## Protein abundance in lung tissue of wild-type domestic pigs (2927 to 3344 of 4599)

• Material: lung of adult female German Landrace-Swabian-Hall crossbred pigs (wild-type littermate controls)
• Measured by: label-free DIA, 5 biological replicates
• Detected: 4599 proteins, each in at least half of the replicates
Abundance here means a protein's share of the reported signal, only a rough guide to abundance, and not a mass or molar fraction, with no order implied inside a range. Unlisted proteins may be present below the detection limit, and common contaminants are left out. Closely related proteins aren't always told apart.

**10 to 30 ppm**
4'-phosphopantetheinyl transferase (AASDHPPT) [F1SV35]; ATP binding cassette subfamily B member 8 (ABCB8) [A0A5G2RHS3]; ATP binding cassette subfamily D member 3 (ABCD3) [A0A5G2Q7A9]; Abhydrolase domain containing 11 (ABHD11) [F1RJM8]; Acyl-CoA dehydrogenase family member 9 (ACAD9) [I3LUR5]; Acyl-coenzyme A oxidase (ACOX1) [A0A287A7S9]; Acyl-CoA synthetase long chain family member 4 (ACSL4) [A0A287BK93]; Propionate--CoA ligase (ACSS3) [A0A286ZJB9]; Actin-related protein 10 (ACTR10) [I3LHK5]; Receptor protein serine/threonine kinase (ACVRL1) [F1SGK0]; Adenosine deaminase 2 (ADA2) [P58780]; Disintegrin and metalloproteinase domain-containing protein 17 (ADAM17) [A0A5G2QLA4]; Adenylate cyclase type 7 (ADCY7) [A0A286ZT06]; Alcohol dehydrogenase iron-containing protein 1 (ADHFE1) [A0A5G2QMA8]; Activity dependent neuroprotector homeobox (ADNP) [A5GHK7]; Adenylosuccinate lyase (ADSL) [A0A5G2QYT3]; Adenylosuccinate synthetase isozyme 2 (ADSS2) [A4Z6H1]; Uncharacterized protein (AGO1) [A0A286ZRU7]; 1-acyl-sn-glycerol-3-phosphate acyltransferase gamma isoform X1 (AGPAT3) [B8XTR1]; 1-acylglycerol-3-phosphate O-acyltransferase 5 (AGPAT5) [A0A5K1UHC4]; Alkylglycerone-phosphate synthase (AGPS) [A0A286ZP15]; Uncharacterized protein (AIF1L) [A0A287AKV5].
Adenylate kinase 4, mitochondrial (AK4) [B1NI70]; Uncharacterized protein (ANK3) [A0A287BG84]; Ankyrin repeat and sterile alpha motif domain containing 1A (ANKS1A) [A0A287AJ68]; Serum amyloid P-component (APCS) [O19063]; Apolipoprotein C-II (APOC2) [A0A286ZPG0]; ADP ribosylation factor guanine nucleotide exchange factor 2 (ARFGEF2) [A0A5G2QXW0]; Rho GTPase activating protein 31 (ARHGAP31) [I3LII1]; Rho GTPase-activating protein 35 (ARHGAP35) [F1RM07]; Rho GTPase activating protein 6 (ARHGAP6) [K7GN21]; Rho guanine nucleotide exchange factor 11 (ARHGEF11) [A0A5G2QW79]; Rho guanine nucleotide exchange factor 15 (ARHGEF15) [I3LPE0]; Rho guanine nucleotide exchange factor 17 (ARHGEF17) [F1SUT6]; Rho guanine nucleotide exchange factor 26 (ARHGEF26) [A0A287ATY2]; Arf-GAP with SH3 domain, ANK repeat and PH domain-containing protein 2 isoform a (ASAP2) [A0A287B4V4]; ASH2 like, histone lysine methyltransferase complex subunit (ASH2L) [A0A481BNQ6]; Arginyl-tRNA--protein transferase 1 (ATE1) [A0A287BP37]; Atlastin GTPase 2 (ATL2) [A0A286ZMD2]; Phospholipid-transporting ATPase (ATP11A) [A0A287B7D1]; Endoplasmic reticulum transmembrane helix translocase (ATP13A1) [A0A287B1K5]; V-type proton ATPase subunit D (ATP6V1D) [A0A286ZJL5]; V-type proton ATPase subunit G (ATP6V1G3) [A0A287BRQ6]; Ataxin 2 (ATXN2) [A0A286ZI01].
AUP1 lipid droplet regulating VLDL assembly factor (AUP1) [F1SNV5]; BAG cochaperone 5 (BAG5) [K9IVC2]; Branched-chain-amino-acid aminotransferase (BCAT1) [A0A287AGX5]; Protein-serine/threonine kinase (BCKDK) [A0A5G2QFT3]; BCL2 like 15 (BCL2L15) [A0A287ADT3]; BAF chromatin remodeling complex subunit BCL7C (BCL7C) [F1RG97]; BMP2 inducible kinase (BMP2K) [I3LT15]; BolA family member 1 (BOLA1) [F1SDF8]; 3'(2'), 5'-bisphosphate nucleotidase 1 (BPNT1) [A0A287A722]; Golgi-resident adenosine 3',5'-bisphosphate 3'-phosphatase (BPNT2) [F1RT67]; Bromodomain containing 4 (BRD4) [A0A286ZYX7]; Transcription factor BTF3 (BTF3) [A0A287BJ88]; Chromosome 16 C5orf51 homolog (C16H5orf51) [A0A287A4F4]; Chromosome 1 C15orf48 homolog (C1H15orf48) [F1SN46]; C2CD2 like (C2CD2L) [A0A286ZQJ3]; C5a anaphylatoxin chemotactic receptor (C5AR1) [I3LUE7]; Carbonic anhydrase (CA13) [A0A287A767]; Carbonic anhydrase 8 (CA8) [A0A287BFY8]; Cas scaffolding protein family member 4 (CASS4) [A5GFW5]; Chromobox 1 (CBX1) [F1RWH1]; Coiled-coil and C2 domain containing 1A (CC2D1A) [A0A287AAX8]; Coiled-coil and C2 domain containing 1B (CC2D1B) [A0A5K1TX87].
Coiled-coil domain containing 9 (CCDC9) [A0A287ABU0]; Coiled-coil domain containing 90B (CCDC90B) [F1STU7]; 2'-phospho-ADP-ribosyl cyclase (CD38) [A0A287BQC6]; Non-specific serine/threonine protein kinase (CDC42BPB) [A0A287AEG0]; Cdc42 effector protein 2 (CDC42EP2) [F1RQV5]; CDC42 effector protein 4 (CDC42EP4) [F1RV35]; Cyclin-dependent kinase inhibitor 1B (CDKN1B) [Q9BDC3]; Cyclin dependent kinase inhibitor 2C (CDKN2C) [F1S6F7]; Uncharacterized protein (CETN2) [A0A287A9T8]; Cingulin like 1 (CGNL1) [A0A286ZRZ8]; Chromodomain helicase DNA binding protein 1 like (CHD1L) [F1SDB8]; Charged multivesicular body protein 4A (CHMP4A) [A0A286ZN07]; Cytoskeleton associated protein 5 (CKAP5) [A0A287AK10]; Chloride channel protein (CLCN7) [A0A5G2QQT0]; C-type lectin domain family 1 member B (CLEC1B) [I3LNV9]; Uncharacterized protein (CLIP2) [A0A286ZX08]; CKLF like MARVEL transmembrane domain containing 5 (CMTM5) [A0A5G2QPI3]; CCR4-NOT transcription complex subunit 2 (CNOT2) [A0A286ZPB3]; CCR4-NOT transcription complex subunit 3 (CNOT3) [A0A287AE28]; Uncharacterized protein (COA6) [F1RGW3]; COMM domain containing 4 (COMMD4) [F1SJ65]; Coatomer subunit zeta (COPZ2) [A0A481CG38].
2-methoxy-6-polyprenyl-1,4-benzoquinol methylase, mitochondrial (COQ5) [F1RJK0]; Ubiquinone biosynthesis protein (COQ9) [A0A5G2QS58]; Carboxypeptidase N subunit 2 (CPN2) [I3LF89]; Calcineurin-like phosphoesterase domain-containing protein 1 (CPPED1) [A0A5G2QI52]; Carboxypeptidase Q (CPQ) [A0A287BAK2]; Carnitine O-palmitoyltransferase (CPT1A) [F1RY67]; Protein disulfide-isomerase (CRELD1) [F1SQD9]; Ciliary rootlet coiled-coil, rootletin (CROCC) [A0A287AL32]; Casein kinase I isoform alpha (CSNK1A1) [O19175]; Cleavage stimulation factor subunit 3 (CSTF3) [A0A287BQU0]; Catenin beta like 1 (CTNNBL1) [A0A287BQI0]; CTP synthase (CTPS2) [A0A480TY64]; Procathepsin L (CTSL) [Q28944]; CTTNBP2 N-terminal like (CTTNBP2NL) [F1SBP5]; CWC27 spliceosome associated cyclophilin (CWC27) [A0A5G2QPI0]; Uncharacterized protein (CYP4V2) [A0A287B1J6]; DDB1 and CUL4 associated factor 7 (DCAF7) [A0A287BIR3]; Uncharacterized protein (DCAF8) [A0A287ACI8]; RNA helicase (DDX21) [F1SUG7]; DEAD-box helicase 41 (DDX41) [A0A287A5J6]; DEF6 guanine nucleotide exchange factor (DEF6) [F1RZ09]; Diacylglycerol kinase alpha (DGKA) [P20192].
Disco interacting protein 2 homolog B (DIP2B) [A0A5G2Q7V8]; DnaJ homolog subfamily C member 13 isoform 1 (DNAJC13) [A0A286ZQV5]; DnaJ homolog subfamily C member 17 (DNAJC17) [F1SST1]; Dedicator of cytokinesis 11 (DOCK11) [F1RU77]; Dedicator of cytokinesis 6 (DOCK6) [A0A287AA72]; Double PHD fingers 2 (DPF2) [A0A287B2V5]; Dipeptidyl peptidase 9 (DPP9) [I3LM79]; Developmentally regulated GTP binding protein 1 (DRG1) [A0A5G2R9F2]; Uncharacterized protein (DSC2) [A0A287A191]; D-aminoacyl-tRNA deacylase (DTD2) [I3LU71]; Dual specificity phosphatase 28 (DUSP28) [I3L5M7]; Ecm29 proteasome adaptor and scaffold (ECPAS) [A0A287ARA7]; Ephrin B2 (EFNB2) [A0A287A009]; Eukaryotic translation initiation factor 2 alpha kinase 2 (EIF2AK2) [A0A287ABT2]; Eukaryotic translation initiation factor 2B subunit beta (EIF2B2) [A0A287ATH2]; EARP and GARP complex-interacting protein 1 (EIPR1) [I3LHX0]; Adhesion G protein-coupled receptor E4P (EMR4) [A0A5G2Q7Y2]; Enolase-phosphatase E1 (ENOPH1) [A0A5G2Q9C2]; EGF domain specific O-linked N-acetylglucosamine transferase (EOGT) [A0A5G2R9Z5]; ERGIC and golgi 3 (ERGIC3) [A0A287A0W6]; Exo/endonuclease G (EXOG) [F1SJT1]; Ribosomal RNA-processing protein 43 (EXOSC8) [F1RSQ6].
Family with sequence similarity 114 member A2 (FAM114A2) [A0A5G2R5G9]; Family with sequence similarity 126 member A (FAM126A) [F1SBZ3]; Family with sequence similarity 151 member B (FAM151B) [I3LUI5]; Family with sequence similarity 98 member A (FAM98A) [F1S408]; Fucose kinase (FCSK) [A0A286ZV07]; FYVE, RhoGEF and PH domain containing 5 (FGD5) [F1SPI5]; Four and a half LIM domains protein 5 (FHL5) [A0A5G2QZT7]; Alpha-L-fucosidase (FUCA2) [A0A5G2R599]; Fucose mutarotase (FUOM) [A0A5G2R5A1]; FYVE and coiled-coil domain autophagy adaptor 1 (FYCO1) [A0A286ZYI3]; GABA type A receptor associated protein like 2 (GABARAPL2) [F2Z5I0]; N-acetylgalactosamine-6-sulfatase (GALNS) [Q8WNQ7]; Growth arrest specific 7 (GAS7) [K9J6K5]; GATA zinc finger domain containing 2B (GATAD2B) [A0A287AQH0]; Glutamine amidotransferase like class 1 domain containing 1 (GATD1) [F1RYY7]; Golgi associated, gamma adaptin ear containing, ARF binding protein 2 (GGA2) [A0A5G2QBR5]; GIPC PDZ domain containing family member 1 (GIPC1) [A0A287A864]; GIT ArfGAP 1 (GIT1) [F1RN87]; Glycerol kinase (GK) [A0A5G2QJ26]; Golgin subfamily A member 5 (GOLGA5) [F1SD67]; Golgi associated PDZ and coiled-coil motif containing (GOPC) [A0A287A6H2]; G protein signaling modulator 3 (GPSM3) [A0A5G2QFK5].
General transcription factor TFIIB (GTF2B) [A0A287AL22]; General transcription factor IIF subunit 2 (GTF2F2) [A0A286ZZT7]; GTP-binding protein 1 (GTPBP1) [A0A287AAV0]; Histone deacetylase 1 (HDAC1) [A0A5G2RAM8]; Histone deacetylase 10 (HDAC10) [A0A5G2RBB1]; Histone deacetylase 2 (HDAC2) [A0A5G2QGU2]; Histone deacetylase 6 (HDAC6) [A0A286ZT11]; HDGF like 2 (HDGFL2) [F1S7K5]; HGF activator (HGFAC) [F1S8N1]; Heterogeneous nuclear ribonucleoprotein L like (HNRNPLL) [I3LG16]; 4-hydroxy-2-oxoglutarate aldolase 1 (HOGA1) [A0A5G2RDV5]; Hook microtubule tethering protein 3 (HOOK3) [A0A287AUQ4]; Estradiol 17-beta-dehydrogenase 2 (HSD17B2) [A0A287BB42]; HIV-1 Tat specific factor 1 (HTATSF1) [I3LC46]; Interferon induced protein 35 (IFI35) [I3LGI4]; Interferon induced protein with tetratricopeptide repeats 2 (IFIT2) [A0A5G2RAZ6]; Insulin like growth factor 2 mRNA binding protein 2 (IGF2BP2) [K7GQ87]; Interleukin-33 (IL33) [K7GS29]; Inositol polyphosphate 1-phosphatase isoform X1 (INPP1) [F1SN51]; Inositol-polyphosphate 5-phosphatase (INPP5K) [I3LIY2]; IQ motif containing GTPase activating protein 2 (IQGAP2) [F1S2H7]; Integrin subunit alpha 4 (ITGA4) [A0A287ACJ4].
Inositol 1,4,5-trisphosphate receptor (ITPR1) [A0A286ZUQ1]; Inositol 1,4,5-trisphosphate receptor (ITPR2) [I3LPN5]; Tyrosine-protein kinase (JAK1) [A0A286ZLI2]; Junctional adhesion molecule 2 (JAM2) [A0A286ZIP6]; Junctional adhesion molecule 3 (JAM3) [A0A5G2QGB3]; Histone acetyltransferase (KAT7) [A0A480XKQ4]; Uncharacterized protein (KDSR) [A0A5G2QJG8]; Kinesin-like protein (KIF13B) [F1RJP9]; Kinesin-like protein (KIF2A) [A0A286ZJI6]; Importin subunit alpha (KPNA1) [C6K7H9]; Importin subunit alpha (KPNA3) [A0A5G2R9E6]; Aminotran_1_2 domain-containing protein (KYAT1) [A0A287B5W3]; Trans-3-hydroxy-L-proline dehydratase (L3HYPDH) [A0A286ZTS1]; Beta-lactamase-like protein 2 (LACTB2) [F1RU12]; Lysocardiolipin acyltransferase 1 (LCLAT1) [A0A286ZLY2]; Inner nuclear membrane protein Man1 isoform 1 (LEMD3) [A0A0K1SB73]; Glutathione transferase (LOC100153094) [F1RL37]; Nuclear autoantigen Sp-100 (LOC100517129) [A0A286ZQ68]; Complement C3 (LOC100517145) [A0A287A5Z8]; Caspase-4 (LOC100522887) [F1SV36]; Beta_elim_lyase domain-containing protein (LOC110255953) [A0A286ZKS7]; Docosahexaenoic acid omega-hydroxylase CYP4F3-like (LOC110259328) [A0A286ZMH6].
Lysyl oxidase homolog (LOX) [F1RLC4]; Lysyl oxidase homolog (LOXL1) [F1SIC9]; Uncharacterized protein (LRRC1) [F1RZV9]; Leucine rich repeat containing 8 VRAC subunit C (LRRC8C) [A0A287BSW1]; LSM14A mRNA processing body assembly factor (LSM14A) [R4JU57]; LUC7 like (LUC7L) [A0A286ZZE5]; Leucine zipper protein 1 (LUZP1) [A0A287ANV3]; Alpha-mannosidase (MAN2A1) [A0A287AZG3]; Microtubule associated protein 1A (MAP1A) [A0A287AYD5]; Mitogen-activated protein kinase kinase 6 (MAP2K6) [A0A5K1UKA4]; Metallo-beta-lactamase domain-containing protein 1 (MBLAC1) [A0A5G2R1J3]; MAPK regulated corepressor interacting protein 1 (MCRIP1) [A0A287AWN1]; Methionine aminopeptidase (METAP1) [A0A480L5Q2]; Methionine aminopeptidase 2 (METAP2) [A0A287AD42]; Mitofusin 2 (MFN2) [A0A287BLE2]; 6-O-methylguanine-DNA methyltransferase (MGMT) [A0A287ATP1]; Uncharacterized protein (MIA2) [F1SIP9]; Mitotic deacetylase associated SANT domain protein (MIDEAS) [F1S3I8]; Misshapen like kinase 1 (MINK1) [F1RFV9]; Coiled-coil domain-containing protein 58 (MIX23) [A0A5G2QWQ4]; Methylmalonic aciduria type A protein, mitochondrial isoform X1 (MMAA) [F1RS52]; MOB kinase activator 2 (MOB2) [A0A287AS37].
Motile sperm domain containing 2 (MOSPD2) [K7GLS3]; RNA helicase (MOV10) [F1SBP9]; Myeloperoxidase (MPO) [F1RRP1]; Membrane palmitoylated protein 7 (MPP7) [A0A286ZM89]; 28S ribosomal protein S26, mitochondrial (MRPS26) [F1S8A5]; Ribosome assembly factor mrt4 (MRTO4) [A0A287A384]; Phosphatidylinositol-3,5-bisphosphate 3-phosphatase (MTMR2) [A0A287BAT7]; Metaxin-1 (MTX1) [Q27HK4]; Multivesicular body subunit 12B (MVB12B) [A0A287AAQ1]; Myeloid differentiation primary response protein MyD88 (MYD88) [A2TF48]; MYG1 exonuclease (MYG1) [F1SFR1]; Myosin IE (MYO1E) [A0A5G2R8T3]; N-acetylated alpha-linked acidic dipeptidase 2 (NAALAD2) [F1STP2]; NADH dehydrogenase [ubiquinone] 1 beta subcomplex subunit 8, mitochondrial (NDUFB8) [F1RWL7]; NECAP endocytosis associated 1 (NECAP1) [A0A286ZUQ6]; Uncharacterized protein (NEO1) [A0A286ZR55]; Nuclear transcription factor Y subunit gamma (NFYC) [A0A286ZI30]; Notchless protein homolog 1 (NLE1) [A0A287ACH7]; Neurolysin, mitochondrial (NLN) [Q02038]; Nucleolar and coiled-body phosphoprotein 1 (NOLC1) [F1S8T1]; Nitric oxide synthase 3 (NOS3) [Q28969]; Nitric oxide synthase trafficking (NOSTRIN) [A0A5G2QEY8].
Negative regulator of ubiquitin like proteins 1 (NUB1) [A0A287B3P5]; Nuclear casein kinase and cyclin dependent kinase substrate 1 (NUCKS1) [A0A287AWH5]; NudC domain-containing protein 1 (NUDCD1) [I3L7Z3]; Nucleoside diphosphate-linked moiety X motif 19 (NUDT19) [A0A287B8K2]; Bis(5'-nucleosyl)-tetraphosphatase [asymmetrical] (NUDT2) [P50584]; Nucleoporin 155 (NUP155) [A0A286ZQ50]; Nucleoporin 160 (NUP160) [F1SIF8]; Nucleoporin 214 (NUP214) [A0A286ZRF2]; Nucleoporin 37 (NUP37) [A0A287BL76]; Nucleoporin 54 (NUP54) [A0A286ZTU0]; Nuclear pore complex protein Nup85 (NUP85) [A0A5G2QI43]; Nucleoporin 88 (NUP88) [A0A287A9U8]; Nuclear RNA export factor 1 (NXF1) [A0A5G2QBS5]; Nucleoredoxin (NXN) [I3LEF2]; O-GlcNAcase (OGA) [A0A286ZKJ7]; UDP-N-acetylglucosamine--peptide N-acetylglucosaminyltransferase 110 kDa subunit (OGT) [Q27HV0]; Olfactomedin-like protein 2A (OLFML2A) [A2BD09]; Optineurin (OPTN) [Q7YS99]; Oxysterol-binding protein (OSBPL3) [I3LUQ9]; Oxysterol-binding protein (OSBPL9) [A0A286ZSZ5]; Inactive ubiquitin thioesterase FAM105A (OTULINL) [A0A287AVS5]; Procollagen-proline 4-dioxygenase (P4HA2) [I3L769].
Uncharacterized protein (PAAF1) [A0A286ZYH8]; Polyadenylate-binding protein (PABPC4) [A0A287BQ02]; Protein-arginine deiminase (PADI4) [F1SUR0]; Phosphatase domain containing paladin 1 (PALD1) [A0A287BIB2]; Par-3 family cell polarity regulator beta (PARD3B) [A0A480ILD7]; Parvin gamma (PARVG) [F1SJU3]; PBX homeobox 1 (PBX1) [A0A5G2QCK4]; Pericentriolar material 1 (PCM1) [A0A286ZP05]; Phosducin like (PDCL) [A0A286ZXX5]; PDZ and LIM domain 4 (PDLIM4) [F1RJV5]; Peroxisomal trans-2-enoyl-CoA reductase (PECR) [I3L8Q5]; Protein geranylgeranyltransferase type I subunit beta (PGGT1B) [A0A5G2R1L1]; Phosphoglucomutase 2 like 1 (PGM2L1) [A0A286ZWR7]; Piezo-type mechanosensitive ion channel component (PIEZO1) [A0A287BQM5]; Phosphatidylinositol 3-kinase 85 kDa regulatory subunit alpha (PIK3R1) [I3LLB7]; Peptidyl-prolyl cis-trans isomerase (PIN4) [A0A5G2QAJ6]; Protein kinase C (PKN2) [A0A286ZLF6]; Plakophilin 3 (PKP3) [A0A5G2QZ45]; 1-phosphatidylinositol 4,5-bisphosphate phosphodiesterase (PLCB2) [A0A287BSY0]; 1-phosphatidylinositol 4,5-bisphosphate phosphodiesterase gamma (PLCG1) [A0A287BD27]; Phospholipase D family member 4 (PLD4) [A0A287ARM5]; Pleckstrin homology domain containing A2 (PLEKHA2) [A0A287BNI0].
Pleckstrin homology and FYVE domain containing 1 (PLEKHF1) [A0A5G2RAS5]; Perilipin 4 (PLIN4) [A0A287AV63]; Phospholipid phosphatase 3 (PLPP3) [A0A287ABN3]; M20_dimer domain-containing protein (PM20D1) [A0A5G2QYA9]; Polynucleotide phosphorylase 1 (PNPT1) [A0A287AMV5]; GDP-fucose protein O-fucosyltransferase 1 (POFUT1) [Q00P49]; Protein O-glucosyltransferase 1 (POGLUT1) [A0A287AER2]; DNA-directed RNA polymerase subunit beta (POLR2B) [I3LGP4]; DNA-directed RNA polymerase II subunit RPB9 (POLR2I) [P60899]; PPFIA binding protein 1 (PPFIBP1) [F1SG93]; Protoporphyrinogen oxidase (PPOX) [F1S197]; Protein phosphatase 1 regulatory subunit (PPP1R12C) [I3LEG2]; Serine/threonine-protein phosphatase 2A 65 kDa regulatory subunit A beta isoform (PPP2R1B) [P54613]; Serine/threonine-protein phosphatase (PPP3CB) [K7GMY6]; Protein phosphatase 4 regulatory subunit 1 (PPP4R1) [A0A287AB21]; Prolactin regulatory element binding (PREB) [F1SED4]; Phosphatidylinositol-3,4,5-trisphosphate dependent Rac exchange factor 1 (PREX1) [A0A286ZUE0]; Protein kinase C (PRKCZ) [A0A5G2QWZ1]; PRP4 pre-mRNA-processing factor 4 homolog (PRPF4B) [F1RWZ2]; Peptide-methionine (S)-S-oxide reductase (PRSS55) [A0A287BBB0]; Prune exopolyphosphatase 1 (PRUNE1) [A0A287A2Z1]; BPTI/Kunitz inhibitor domain-containing protein (PTI) [F1SD24].
Protein tyrosine phosphatase non-receptor type 9 (PTPN9) [F1SJ71]; Protein tyrosine phosphatase receptor type C associated protein (PTPRCAP) [F1RUZ1]; Protein-tyrosine-phosphatase (PTPRJ) [A0A287AWI4]; Aminoacyl-tRNA hydrolase (PTRH2) [F1S227]; Peroxidase (PXDN) [A0A5G2Q8S2]; Uncharacterized protein (RAB11FIP1) [A0A287AW49]; RAB13, member RAS oncogene family (RAB13) [F1RFW5]; RAB3 GTPase activating non-catalytic protein subunit 2 (RAB3GAP2) [A0A287B4A4]; Ras-related protein Rab-4 (RAB4A) [A0A5G2RMC7]; mRNA export factor (RAE1) [A5GFN6]; Ras association domain family member 2 (RASSF2) [A0A287B3Z2]; GTP-binding protein (REM1) [A0A5G2QZ23]; RHOB (RHOB) [Q06AT8]; RILP-like protein 1 isoform 1 (RILPL1) [A0A287A6M5]; E3 ubiquitin-protein ligase RING1 (RING1) [A5D9P0]; Ribonuclease 4 (RNASE4) [P15468]; Ribosomal L1 domain containing 1 (RSL1D1) [A0A481ARY0]; Scaffold attachment factor B2 (SAFB2) [A0A286ZQ76]; Sciellin (SCEL) [F1RP76]; Sec1 family domain containing 2 (SCFD2) [A0A5G2Q8C9]; Secernin 3 (SCRN3) [A0A287A4K2]; SCY1 like pseudokinase 2 (SCYL2) [A0A287AN91].
Protein transport protein sec16 (SEC16A) [A0A286ZJC7]; Protein transport protein Sec24B isoform b (SEC24B) [A0A287B3X9]; Thyroxine-binding globulin (SERPINA7) [Q9TT35]; Protein-histidine N-methyltransferase (SETD3) [A0A5K1UVT0]; SH3 domain containing 19 (SH3D19) [A0A5G2QWG9]; Leucine-rich repeat protein SHOC-2 (SHOC2) [A0A287B795]; Sialate O-acetylesterase isoform 1 (SIAE) [F1S7B2]; Src kinase associated phosphoprotein 2 (SKAP2) [A0A286ZP79]; Ski2 like RNA helicase (SKIV2L) [F1RQW4]; SLAIN motif family member 2 (SLAIN2) [A0A286ZR71]; Urea transporter (SLC14A1) [A0A287ARM7]; Solute carrier family 43 member 3 (SLC43A3) [A0A287AFE5]; SRA stem-loop interacting RNA binding protein (SLIRP) [A0A5G2QQ58]; Mothers against decapentaplegic homolog 4 (SMAD4) [Q9GKQ9]; Structural maintenance of chromosomes flexible hinge domain containing 1 (SMCHD1) [A0A5G2R453]; SNW domain-containing protein 1 (SNW1) [I3L897]; SPARC like 1 (SPARCL1) [A0A286ZR80]; Spartin (SPART) [I3LMW6]; Uncharacterized protein (SPOCK2) [A0A287AUK3]; Uncharacterized protein (SRGAP2) [A0A287B3E0]; SRP receptor subunit alpha (SRPRA) [A0A287BMR4]; Stromal antigen 1 (STAG1) [F1SL73].
Signal transducing adaptor molecule (STAM) [A0A5G2RE13]; Signal transducing adaptor molecule 2 (STAM2) [A0A287B4G2]; Serine/threonine kinase 25 (STK25) [A0A286ZVI3]; Striatin-interacting protein 1 (STRIP1) [F1S614]; Syntaxin 2 (STX2) [A0A287BKT9]; Transcription elongation factor spt6 (SUPT6H) [A0A287AYH6]; Synergin gamma (SYNRG) [A0A287BT41]; TatD DNase domain containing 1 (TATDN1) [K7GLH4]; TBC1 domain family member 1 (TBC1D1) [A0A286ZWF1]; Tubulin-specific chaperone E (TBCE) [A0A287AE62]; F-box-like/WD repeat-containing protein TBL1XR1 isoform 1 (TBL1XR1) [F1SGD0]; Transducin beta like 2 (TBL2) [A0A286ZQL1]; Treacle ribosome biogenesis factor 1 (TCOF1) [A0A5G2R479]; Receptor protein-tyrosine kinase (TEK) [F1SP85]; tRNA(His) guanylyltransferase (THG1L) [A0A287A6P2]; THO complex 1 (THOC1) [I3LE05]; Thrombospondin type 1 domain containing 1 (THSD1) [F1RMD4]; Mitochondrial import inner membrane translocase subunit TIM44 (TIMM44) [A0A5G2R894]; Mitochondrial import inner membrane translocase subunit TIM50 (TIMM50) [A0A480LC98]; TLE family member 3, transcriptional corepressor (TLE3) [A0A5G2QXM9]; Transmembrane and coiled-coil domain family 3 (TMCC3) [F1SQP3]; Uncharacterized protein (TMEM106B) [A0A287B4J0].
Transmembrane protein 123 (TMEM123) [A0A287AE68]; Tropomodulin 2 (TMOD2) [A0A286ZZX1]; Torsin family 4 member A (TOR4A) [F1RVY0]; Tumor protein p53-inducible protein 11 (TP53I11) [A0A286ZVX6]; TPD52 like 1 (TPD52L1) [F1S2V2]; TRAF3 interacting protein 3 (TRAF3IP3) [A0A287A6X1]; Trafficking protein particle complex 6B (TRAPPC6B) [A0A287AWL8]; Trafficking protein particle complex 9 (TRAPPC9) [F1RSJ3]; Tripartite motif containing 16 (TRIM16) [A0A287A051]; Tripartite motif containing 56 (TRIM56) [A0A287BCK2]; tRNA (guanine(37)-N1)-methyltransferase (TRMT5) [A0A287BFX8]; TSC22 domain family protein 3 (TSC22D3) [P80220]; Uncharacterized protein (TSC22D4) [A0A5G2R4D6]; Tetraspanin (TSPAN14) [A0A287AA08]; Taxilin alpha (TXLNA) [A0A286ZTU8]; Thioredoxin 2 (TXN2) [A0A5G2QPU1]; Gonadotropin-releasing hormone receptor (UBA6) [A0A287AV00]; Ubiquitin conjugating enzyme E2 L6 (UBE2L6) [A0A5G2Q9I0]; Ubiquitin-protein ligase E3A (UBE3A) [A0A286ZSE4]; Ubiquitin family domain containing 1 (UBFD1) [A0A287BM51]; UBX domain-containing protein (UBXN7) [I3LQY9]; UEV domain-containing protein (UEVLD) [A0A287AW55].
Ubiquitin-related modifier 1 (URM1) [A0A287ARV5]; Ubiquitin carboxyl-terminal hydrolase (USP15) [F1SKD5]; Ubiquitin specific peptidase 47 (USP47) [F1S6W7]; Protein VAC14 homolog (VAC14) [F1S3E8]; Vesicle associated membrane protein 7 (VAMP7) [A0A5G2RH77]; Vacuolar protein sorting 13 homolog C (VPS13C) [A0A5G2QD22]; Vesicle-fusing ATPase (VPS4A) [A0A5G2RG39]; Vacuolar protein sorting-associated protein 51 homolog (VPS51) [F1RQT6]; Vesicle transport through interaction with t-SNAREs 1A (VTI1A) [F1S5L0]; Vesicle transport through interaction with t-SNAREs 1B (VTI1B) [F1SA25]; WD repeat domain 11 (WDR11) [A0A5G2QMU0]; WD repeat-containing protein 18 (WDR18) [F1S6R5]; WD repeat domain 26 (WDR26) [A0A5G2QZD1]; Wolframin ER transmembrane glycoprotein (WFS1) [A0A287BFZ3]; WD repeat domain phosphoinositide-interacting protein 2 (WIPI2) [A0A287BFP6]; Ubiquitin thioesterase OTU1 (YOD1) [A0A287AKB2]; YTH domain containing 1 (YTHDC1) [A0A287A3X4]; Uncharacterized protein (YY1) [K9IVK7]; Zinc finger RNA binding protein (ZFR) [I3L598]; CAAX prenyl protease (ZMPSTE24) [A0A287AL47]; Zinc finger protein 428 (ZNF428) [F1RMW0]; Uridine-cytidine kinase (ZNF512B) [A0A287AE05].